## ATP6V1C1 (V-type proton ATPase subunit C), Macaca mulatta

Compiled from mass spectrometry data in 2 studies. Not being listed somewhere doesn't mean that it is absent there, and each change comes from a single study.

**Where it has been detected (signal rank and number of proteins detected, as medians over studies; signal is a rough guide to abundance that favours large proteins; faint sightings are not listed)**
frontal pole — no. 500 of 6000 (1 study)
hippocampus — no. 530 of 5800 (1 study)
supramarginal gyrus — no. 580 of 6200 (1 study)
hypothalamus — no. 610 of 6100 (1 study)
superior temporal gyrus — no. 610 of 6000 (1 study)
kidney — no. 750 of 5900 (1 study)
entorhinal cortex — no. 380 of 1300 (1 study)
dorsolateral prefrontal cortex — no. 430 of 1100 (1 study)
primary visual cortex — no. 520 of 1200 (1 study)
pituitary gland — no. 1500 of 7200 (1 study)
adrenal gland — no. 2000 of 7100 (1 study)
heart — no. 1600 of 3300 (1 study)
spleen — no. 2300 of 6400 (1 study)
lung — no. 2400 of 6200 (1 study)
pancreas — no. 2200 of 5300 (1 study)
stomach — no. 2600 of 6600 (1 study)
ovary — no. 2500 of 4400 (1 study)
aortic arch — no. 2700 of 4800 (1 study)
thymus — no. 3200 of 6800 (1 study)
fallopian tube — no. 3200 of 6400 (1 study)
skin of back — no. 3100 of 5300 (1 study)
ileocecum — no. 3100 of 5300 (1 study)
cecum — no. 3600 of 6500 (1 study)
duodenum — no. 3500 of 5900 (1 study)
liver — no. 3300 of 4900 (1 study)
thyroid gland — no. 3300 of 5000 (1 study)